**Proteins of germinated Norway maple and sycamore embryonic axes (rows 1–374 of 1123)**

Embryonic axes with a radicle protruding about 5 mm were taken from germinated seeds of Norway maple (Acer platanoides) and sycamore (Acer pseudoplatanus). The seeds had been imbibed and then cold-stratified at 3 °C until germination. Norway maple seeds tolerate drying, while sycamore seeds are desiccation-sensitive and germinate weeks earlier. Material from both species is combined here into a single germinated-stage profile.

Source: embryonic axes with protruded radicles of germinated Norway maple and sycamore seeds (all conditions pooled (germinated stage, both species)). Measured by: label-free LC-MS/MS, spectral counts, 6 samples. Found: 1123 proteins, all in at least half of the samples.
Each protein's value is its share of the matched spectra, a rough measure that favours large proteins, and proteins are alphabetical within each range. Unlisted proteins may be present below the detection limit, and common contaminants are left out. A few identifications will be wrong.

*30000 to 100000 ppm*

| symbol | name |
| --- | --- |
| EZV62_000905 | Cupin type-1 domain-containing protein |
| EZV62_000906 | Cupin type-1 domain-containing protein |
| EZV62_010677 | Cupin type-1 domain-containing protein |

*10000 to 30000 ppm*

| symbol | protein name |
| --- | --- |
| EZV62_000904 | Cupin type-1 domain-containing protein |
| EZV62_002251 | Elongation factor 1-alpha |
| EZV62_002472 | Cupin type-1 domain-containing protein |
| EZV62_003894 | Tr-type G domain-containing protein |
| EZV62_007661 | 5-methyltetrahydropteroyltriglutamate--homocysteine S-methyltransferase |
| EZV62_010465 | Glutathione transferase |
| EZV62_016177 | Phosphopyruvate hydratase |
| EZV62_022430 | Peroxidase |
| EZV62_023843 | Glyceraldehyde-3-phosphate dehydrogenase |

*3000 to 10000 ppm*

| symbol | name |
| --- | --- |
| EZV62_001228 | Adenosylhomocysteinase |
| EZV62_002805 | Tubulin beta chain |
| EZV62_004039 | Uncharacterized protein |
| EZV62_004768 | UTP--glucose-1-phosphate uridylyltransferase |
| EZV62_006238 | Phosphoglycerate kinase |
| EZV62_006316 | Succinate-semialdehyde dehydrogenase, mitochondrial |
| EZV62_009352 | HATPase_c domain-containing protein |
| EZV62_010380 | Sucrose synthase |
| EZV62_010817 | Cupin type-1 domain-containing protein |
| EZV62_012763 | Aspartate aminotransferase |
| EZV62_012773 | Glutaredoxin-dependent peroxiredoxin |
| EZV62_014431 | Aconitate hydratase |
| EZV62_014841 | peptidylprolyl isomerase |
| EZV62_016166 | Fructose-bisphosphate aldolase |
| EZV62_016406 | Uncharacterized protein |
| EZV62_016962 | ERBB-3 BINDING PROTEIN 1 |
| EZV62_017425 | Glyceraldehyde-3-phosphate dehydrogenase |
| EZV62_019961 | Oleosin |
| EZV62_020574 | Beta-amylase |
| EZV62_021105 | Catalase |
| EZV62_021211 | HATPase_c domain-containing protein |
| EZV62_022167 | Protein disulfide-isomerase |
| EZV62_022273 | alcohol dehydrogenase |
| EZV62_022351 | Peptidase A1 domain-containing protein |
| EZV62_022756 | Vesicle-fusing ATPase |
| EZV62_023223 | Uncharacterized protein |
| EZV62_023899 | WD_REPEATS_REGION domain-containing protein |
| EZV62_024165 | UDP-arabinopyranose mutase |
| EZV62_025028 | Clp R domain-containing protein |
| EZV62_025388 | Adenosine kinase |
| EZV62_025467 | Elongation factor 1-alpha |
| EZV62_025630 | Uncharacterized protein |
| EZV62_027508 | Non-specific lipid-transfer protein |
| EZV62_028319 | Superoxide dismutase copper/zinc binding domain-containing protein |
| rbcL | Ribulose bisphosphate carboxylase large chain |

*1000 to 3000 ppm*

| symbol | description |
| --- | --- |
| EZV62_000042 | Peroxiredoxin |
| EZV62_000192 | Outer envelope pore protein 16-2, chloroplastic |
| EZV62_000643 | SMP domain-containing protein |
| EZV62_001536 | Guanosine nucleotide diphosphate dissociation inhibitor |
| EZV62_001635 | Tubulin alpha chain |
| EZV62_002057 | 5-methyltetrahydropteroyltriglutamate--homocysteine S-methyltransferase |
| EZV62_002276 | C2H2-type domain-containing protein |
| EZV62_002435 | Protein disulfide-isomerase |
| EZV62_002572 | Ribosomal_L23eN domain-containing protein |
| EZV62_003100 | Nop domain-containing protein |
| EZV62_003109 | Aminotran_1_2 domain-containing protein |
| EZV62_003432 | Acetyltransferase component of pyruvate dehydrogenase complex |
| EZV62_004177 | Uncharacterized protein |
| EZV62_004466 | Ribosomal protein L30 ferredoxin-like fold domain-containing protein |
| EZV62_004634 | Fumarylacetoacetase |
| EZV62_004824 | Glutamine synthetase |
| EZV62_005054 | Ribosomal_S7 domain-containing protein |
| EZV62_005069 | NAC-A/B domain-containing protein |
| EZV62_005236 | Eukaryotic translation initiation factor 3 subunit E |
| EZV62_005698 | Phosphopyruvate hydratase |
| EZV62_006471 | Eukaryotic translation initiation factor 3 subunit A |
| EZV62_006533 | Importin subunit alpha |
| EZV62_006582 | Calreticulin |
| EZV62_006819 | (21S)-21-acetoxyl-apo-melianone synthase SDR |
| EZV62_007205 | Epimerase domain-containing protein |
| EZV62_007556 | Pyruvate kinase |
| EZV62_007585 | CCT-theta |
| EZV62_007888 | T-complex protein 1 subunit zeta |
| EZV62_007924 | UDP-glucose 4,6-dehydratase |
| EZV62_008030 | Phosphoenolpyruvate carboxylase |
| EZV62_008069 | Malate dehydrogenase |
| EZV62_008805 | Peptidase A1 domain-containing protein |
| EZV62_008875 | Aconitate hydratase |
| EZV62_009103 | WHy domain-containing protein |
| EZV62_009593 | CCT-alpha |
| EZV62_009675 | Transketolase |
| EZV62_009697 | Proteasome subunit beta |
| EZV62_010468 | cysteine synthase |
| EZV62_011268 | Polyadenylate-binding protein |
| EZV62_011540 | RRM domain-containing protein |
| EZV62_011611 | Coatomer subunit alpha |
| EZV62_012022 | Iso_dh domain-containing protein |
| EZV62_012087 | Uncharacterized protein |
| EZV62_013038 | Proteasome subunit alpha type |
| EZV62_013261 | H(+)-exporting diphosphatase |
| EZV62_013519 | RNA helicase |
| EZV62_014348 | Ribosomal_L2_C domain-containing protein |
| EZV62_015363 | S4 RNA-binding domain-containing protein |
| EZV62_015455 | Clp R domain-containing protein |
| EZV62_015738 | Alpha-1,4 glucan phosphorylase |
| EZV62_015745 | 40S ribosomal protein S19 |
| EZV62_015890 | Usp domain-containing protein |
| EZV62_015990 | Thioredoxin-dependent peroxiredoxin |
| EZV62_016304 | Vesicle-fusing ATPase |
| EZV62_016540 | glutathione transferase |
| EZV62_016542 | UspA domain-containing protein |
| EZV62_016649 | Uncharacterized protein |
| EZV62_016661 | Uncharacterized protein |
| EZV62_016685 | Phosphatidylethanolamine-binding protein |
| EZV62_016705 | E1 ubiquitin-activating enzyme |
| EZV62_016819 | Gibberellin-regulated protein 14 |
| EZV62_017092 | ATP synthase subunit O, mitochondrial |
| EZV62_017699 | Pyruvate dehydrogenase E1 component subunit alpha |
| EZV62_017887 | Eukaryotic translation initiation factor 5A |
| EZV62_018034 | 6-phosphogluconate dehydrogenase, decarboxylating |
| EZV62_018146 | alpha-D-xyloside xylohydrolase |
| EZV62_018214 | RRM domain-containing protein |
| EZV62_018483 | Phosphoglucomutase (alpha-D-glucose-1,6-bisphosphate-dependent) |
| EZV62_018825 | AAA domain-containing protein |
| EZV62_018834 | glutathione transferase |
| EZV62_018876 | PCI domain-containing protein |
| EZV62_019662 | 11-beta-hydroxysteroid dehydrogenase-like 4A |
| EZV62_019700 | Clp R domain-containing protein |
| EZV62_019785 | Glutathione transferase |
| EZV62_019952 | T-complex protein 1 subunit gamma |
| EZV62_020298 | 14_3_3 domain-containing protein |
| EZV62_020315 | Phospholipase A1 |
| EZV62_020356 | 26S proteasome non-ATPase regulatory subunit 2 homolog |
| EZV62_020620 | aconitate hydratase |
| EZV62_020812 | Thiolase N-terminal domain-containing protein |
| EZV62_020908 | Ribosomal_L18_c domain-containing protein |
| EZV62_021173 | PCI domain-containing protein |
| EZV62_021243 | COPA/B TPR domain-containing protein |
| EZV62_021503 | SERPIN domain-containing protein |
| EZV62_021521 | Peptidase_S9 domain-containing protein |
| EZV62_021920 | 14_3_3 domain-containing protein |
| EZV62_022186 | Biotin carboxylase |
| EZV62_022370 | GFO_IDH_MocA domain-containing protein |
| EZV62_022427 | Peroxidase |
| EZV62_022622 | Ribosomal_L6e_N domain-containing protein |
| EZV62_022719 | Elongation factor Tu |
| EZV62_022801 | 1-deoxy-D-xylulose-5-phosphate reductoisomerase |
| EZV62_023086 | S10_plectin domain-containing protein |
| EZV62_023094 | Large ribosomal subunit protein uL6 alpha-beta domain-containing protein |
| EZV62_023138 | 6-phosphogluconate dehydrogenase, decarboxylating |
| EZV62_023660 | SHSP domain-containing protein |
| EZV62_024006 | Phosphatase PP2A regulatory subunit A/Splicing factor 3B subunit 1-like HEAT repeat domain-containing protein |
| EZV62_024121 | ATP synthase subunit gamma |
| EZV62_024258 | Malate dehydrogenase |
| EZV62_024462 | Uncharacterized protein |
| EZV62_024561 | NADP-dependent oxidoreductase domain-containing protein |
| EZV62_024895 | Transaldolase |
| EZV62_025193 | 40S ribosomal protein S25 |
| EZV62_025251 | Pyruvate kinase |
| EZV62_025385 | Transketolase |
| EZV62_025542 | GST N-terminal domain-containing protein |
| EZV62_025644 | Uncharacterized protein |
| EZV62_025724 | CCT-beta |
| EZV62_025959 | S1 motif domain-containing protein |
| EZV62_026093 | CBS domain-containing protein |
| EZV62_026129 | AAA domain-containing protein |
| EZV62_026833 | Malate dehydrogenase |
| EZV62_027195 | Ribosomal_L18A domain-containing protein |
| EZV62_027198 | 40S ribosomal protein S14 |
| EZV62_027370 | RNA helicase |
| EZV62_028095 | Ribosomal eL28/Mak16 domain-containing protein |

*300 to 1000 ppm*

| gene | protein |
| --- | --- |
| A0A3Q9D3H9 | Cytosolic glyceraldehyde-3-phosphate dehydrogenase |
| A0A6B9S3G2 | Elongation factor 1-alpha |
| atpA | ATP synthase subunit alpha, chloroplastic |
| atpB | ATP synthase subunit beta, chloroplastic |
| EZV62_000172 | Usp domain-containing protein |
| EZV62_000258 | Sucrose synthase |
| EZV62_000289 | Ribosomal protein L22e |
| EZV62_000534 | Peptidase A1 domain-containing protein |
| EZV62_000669 | Proteasome subunit beta |
| EZV62_000926 | Ribosomal_L14e domain-containing protein |
| EZV62_001135 | glutathione-disulfide reductase |
| EZV62_001258 | Ribosomal_L18_c domain-containing protein |
| EZV62_001473 | Isocitrate lyase |
| EZV62_001506 | Importin N-terminal domain-containing protein |
| EZV62_001529 | S1 motif domain-containing protein |
| EZV62_001539 | Water stress and hypersensitive response domain-containing protein |
| EZV62_001631 | TOG domain-containing protein |
| EZV62_001866 | Assimilatory sulfite reductase (ferredoxin) |
| EZV62_002003 | CCT-eta |
| EZV62_002062 | beta-glucosidase |
| EZV62_002239 | Uncharacterized protein |
| EZV62_002382 | Cell division cycle protein 48 homolog |
| EZV62_002606 | Uncharacterized protein |
| EZV62_002622 | SHSP domain-containing protein |
| EZV62_002730 | SHSP domain-containing protein |
| EZV62_002734 | SHSP domain-containing protein |
| EZV62_003014 | E1 ubiquitin-activating enzyme |
| EZV62_003030 | Uncharacterized protein |
| EZV62_003064 | Cytochrome P450 |
| EZV62_003601 | Ubiquitin carboxyl-terminal hydrolase |
| EZV62_003618 | CS domain-containing protein |
| EZV62_003635 | Peptidase M20 dimerisation domain-containing protein |
| EZV62_003912 | Tr-type G domain-containing protein |
| EZV62_004111 | Fe2OG dioxygenase domain-containing protein |
| EZV62_004178 | Uncharacterized protein |
| EZV62_004180 | Late embryogenesis abundant protein group 3 protein |
| EZV62_004297 | CBS domain-containing protein |
| EZV62_004359 | CTLH domain-containing protein |
| EZV62_004667 | Cystatin domain-containing protein |
| EZV62_004950 | 2-hydroxyacyl-CoA lyase |
| EZV62_005025 | 40S ribosomal protein S7 |
| EZV62_005103 | Glutamine amidotransferase type-2 domain-containing protein |
| EZV62_005114 | PROP1-like PPR domain-containing protein |
| EZV62_005524 | Ribosomal protein L3 |
| EZV62_005835 | Uncharacterized protein |
| EZV62_005836 | Uncharacterized protein |
| EZV62_005963 | Uncharacterized protein |
| EZV62_006002 | Pyruvate kinase |
| EZV62_006218 | NUC153 domain-containing protein |
| EZV62_006302 | 3-deoxy-8-phosphooctulonate synthase |
| EZV62_006365 | 40S ribosomal protein S21 |
| EZV62_006660 | DUF538 domain-containing protein |
| EZV62_007148 | 40S ribosomal protein S24 |
| EZV62_007153 | Cupin_2 domain-containing protein |
| EZV62_007531 | Ricin B lectin domain-containing protein |
| EZV62_007705 | Peroxidase |
| EZV62_007900 | Cytochrome P450 |
| EZV62_008057 | RRM domain-containing protein |
| EZV62_008128 | 26S proteasome non-ATPase regulatory subunit 5 |
| EZV62_008450 | Usp domain-containing protein |
| EZV62_009237 | FAS1 domain-containing protein |
| EZV62_009450 | Malic enzyme |
| EZV62_009672 | Arginase |
| EZV62_009714 | FAS1 domain-containing protein |
| EZV62_009864 | RNA helicase |
| EZV62_009939 | AB hydrolase-1 domain-containing protein |
| EZV62_010030 | Peptidase A1 domain-containing protein |
| EZV62_010275 | Carbohydrate-binding-like fold protein |
| EZV62_010336 | Importin subunit alpha |
| EZV62_010460 | Methenyltetrahydrofolate cyclohydrolase |
| EZV62_010616 | RF_PROK_I domain-containing protein |
| EZV62_010765 | H15 domain-containing protein |
| EZV62_011180 | Glyco_hyd_65N_2 domain-containing protein |
| EZV62_011198 | S-methyl-5-thioribose kinase |
| EZV62_011343 | Abhydrolase_3 domain-containing protein |
| EZV62_011346 | Abhydrolase_3 domain-containing protein |
| EZV62_011515 | Ras-related protein Rab7 |
| EZV62_011578 | Knot1 domain-containing protein |
| EZV62_011595 | Dehydrin |
| EZV62_011761 | Senescence domain-containing protein |
| EZV62_011765 | VWFA domain-containing protein |
| EZV62_012108 | Succinate dehydrogenase subunit 5, mitochondrial |
| EZV62_012195 | Ribosomal_S17_N domain-containing protein |
| EZV62_012220 | Ribosomal protein L30 ferredoxin-like fold domain-containing protein |
| EZV62_012322 | Ribulose bisphosphate carboxylase small chain |
| EZV62_012400 | Fiber protein Fb15 |
| EZV62_012648 | NADH-cytochrome b5 reductase |
| EZV62_012850 | Profilin |
| EZV62_012930 | WD_REPEATS_REGION domain-containing protein |
| EZV62_012958 | RNA helicase |
| EZV62_013206 | SHSP domain-containing protein |
| EZV62_013228 | RNA helicase |
| EZV62_013321 | Oleosin |
| EZV62_013387 | ER membrane protein complex subunit 1 |
| EZV62_013400 | Aspartate aminotransferase |
| EZV62_013402 | HTH La-type RNA-binding domain-containing protein |
| EZV62_013583 | Ribosomal_S17_N domain-containing protein |
| EZV62_013674 | Peptidase A1 domain-containing protein |
| EZV62_013754 | Uncharacterized protein |
| EZV62_013764 | Proteasome subunit beta |
| EZV62_013953 | Cysteine proteinase |
| EZV62_014085 | L-ascorbate oxidase homolog |
| EZV62_014119 | 33 kDa subunit of oxygen evolving system of photosystem II |
| EZV62_014273 | Uncharacterized protein |
| EZV62_014292 | Ribosomal_S17_N domain-containing protein |
| EZV62_014335 | B box-type domain-containing protein |
| EZV62_015107 | alanine--glyoxylate transaminase |
| EZV62_015418 | Uncharacterized protein |
| EZV62_015449 | Proteasome subunit alpha type |
| EZV62_015493 | UDP-arabinopyranose mutase |
| EZV62_015590 | Heat shock 70 kDa protein 17 |
| EZV62_015787 | Uncharacterized protein |
| EZV62_015815 | Aha1_N domain-containing protein |
| EZV62_015893 | Uncharacterized protein |
| EZV62_016175 | C2H2-type domain-containing protein |
| EZV62_016178 | Glutaredoxin-dependent peroxiredoxin |
| EZV62_016210 | Uncharacterized protein |
| EZV62_016217 | RNA helicase |
| EZV62_016255 | Uncharacterized protein |
| EZV62_016280 | S-adenosylmethionine synthase |
| EZV62_016316 | Translin |
| EZV62_016320 | Adenosine kinase |
| EZV62_016424 | ADF-H domain-containing protein |
| EZV62_016454 | NAD(P)-bd_dom domain-containing protein |
| EZV62_016785 | Aminotran_1_2 domain-containing protein |
| EZV62_016799 | Non-specific lipid-transfer protein |
| EZV62_017350 | NTF2 domain-containing protein |
| EZV62_017546 | Ribosomal_L18e/L15P domain-containing protein |
| EZV62_017600 | Thioredoxin domain-containing protein |
| EZV62_017641 | Aldedh domain-containing protein |
| EZV62_017836 | K Homology domain-containing protein |
| EZV62_017911 | Purple acid phosphatase |
| EZV62_017934 | PHB domain-containing protein |
| EZV62_018212 | Glutamine synthetase |
| EZV62_018274 | Knot1 domain-containing protein |
| EZV62_018993 | Glucosyltransferase 24 catalytic domain-containing protein |
| EZV62_019115 | Actin |
| EZV62_019212 | Uncharacterized protein |
| EZV62_019219 | 40S ribosomal protein S6 |
| EZV62_019221 | 14_3_3 domain-containing protein |
| EZV62_019223 | Uncharacterized protein |
| EZV62_019248 | Peptidylprolyl isomerase |
| EZV62_019759 | Ribosomal_L6e_N domain-containing protein |
| EZV62_019761 | Leucine-rich repeat-containing N-terminal plant-type domain-containing protein |
| EZV62_019945 | Isocitrate dehydrogenase |
| EZV62_020180 | Translocon-associated protein subunit beta |
| EZV62_020270 | Aspartate aminotransferase |
| EZV62_020296 | Phosphoenolpyruvate carboxylase |
| EZV62_020642 | Dihydrolipoyllysine-residue succinyltransferase |
| EZV62_020646 | Peptidase A1 domain-containing protein |
| EZV62_020656 | Uncharacterized protein |
| EZV62_020761 | HATPase_c domain-containing protein |
| EZV62_020966 | VOC domain-containing protein |
| EZV62_021133 | Laccase |
| EZV62_021180 | PKS_ER domain-containing protein |
| EZV62_021184 | SKP1-like protein |
| EZV62_021366 | Ornithine carbamoyltransferase |
| EZV62_021810 | HECT-type E3 ubiquitin transferase |
| EZV62_022143 | LysM domain-containing protein |
| EZV62_022229 | Proteasome subunit beta |
| EZV62_022583 | CRAL-TRIO domain-containing protein |
| EZV62_022644 | LRRNT_2 domain-containing protein |
| EZV62_022659 | Dynamin GTPase |
| EZV62_022737 | Ribosomal_L18e/L15P domain-containing protein |
| EZV62_022744 | Oleosin |
| EZV62_022826 | Aldedh domain-containing protein |
| EZV62_023004 | Ribosomal protein L34e |
| EZV62_023083 | HATPase_c domain-containing protein |
| EZV62_023146 | V-type proton ATPase subunit E |
| EZV62_023218 | ABC transporter domain-containing protein |
| EZV62_023340 | RRM domain-containing protein |
| EZV62_023446 | Annexin |
| EZV62_023458 | Dihydrothymine dehydrogenase |
| EZV62_023531 | RmlD_sub_bind domain-containing protein |
| EZV62_023619 | Legumain prodomain domain-containing protein |
| EZV62_023699 | Acyl-coenzyme A oxidase |
| EZV62_023730 | HABP4_PAI-RBP1 domain-containing protein |
| EZV62_024215 | Uncharacterized protein |
| EZV62_024404 | SHSP domain-containing protein |
| EZV62_024429 | Cytochrome b5 heme-binding domain-containing protein |
| EZV62_024679 | V-type proton ATPase subunit C |
| EZV62_024739 | 60S ribosomal protein L38 |
| EZV62_024850 | LRRcap domain-containing protein |
| EZV62_025123 | Pescadillo homolog |
| EZV62_025136 | Splicing factor 3A subunit 1 conserved domain-containing protein |
| EZV62_025158 | Uricase |
| EZV62_025289 | Malate dehydrogenase |
| EZV62_025315 | Peptidase C1A papain C-terminal domain-containing protein |
| EZV62_025412 | phosphoglucomutase (alpha-D-glucose-1,6-bisphosphate-dependent) |
| EZV62_025480 | ATP synthase subunit d, mitochondrial |
| EZV62_025547 | Beta-hexosaminidase |
| EZV62_025629 | Phorbol-ester/DAG-type domain-containing protein |
| EZV62_025730 | Mitochondrial glycoprotein family protein |
| EZV62_025767 | Kinesin motor domain-containing protein |
| EZV62_025797 | Serine hydroxymethyltransferase |
| EZV62_025816 | Lactamase_B domain-containing protein |
| EZV62_025865 | 40S ribosomal protein S26 |
| EZV62_026544 | Glabrous enhancer-binding protein-like DBD domain-containing protein |
| EZV62_026645 | AB hydrolase-1 domain-containing protein |
| EZV62_026668 | Allantoinase |
| EZV62_026669 | DUF3700 domain-containing protein |
| EZV62_026672 | Glutaredoxin domain-containing protein |
| EZV62_026705 | Eukaryotic translation initiation factor 3 subunit D |
| EZV62_026832 | Pyruvate decarboxylase |
| EZV62_027030 | DUF1264 domain-containing protein |
| EZV62_027193 | cobW domain-containing protein |
| EZV62_027439 | 3-hydroxyisobutyryl-CoA hydrolase |
| EZV62_027595 | Glycine cleavage system H protein |
| EZV62_027630 | AICAR transformylase |
| EZV62_028043 | Acetohydroxy-acid reductoisomerase |
| PFK | ATP-dependent 6-phosphofructokinase |

Several cupin-domain proteins, the family of 7S and 11S seed storage globulins, lead the list, which is consistent with storage reserves still being present in the axes at radicle protrusion. Glycolytic enzymes (enolase, glyceraldehyde-3-phosphate dehydrogenase, phosphoglycerate kinase, aldolase), elongation factor 1-alpha and methionine synthase follow, as expected for reactivated metabolism and protein synthesis. The values are shares of the total protein signal, not absolute amounts. Proteins were matched to reference sequences from a related Acer genome, so the names describe homologs and the two species are not told apart.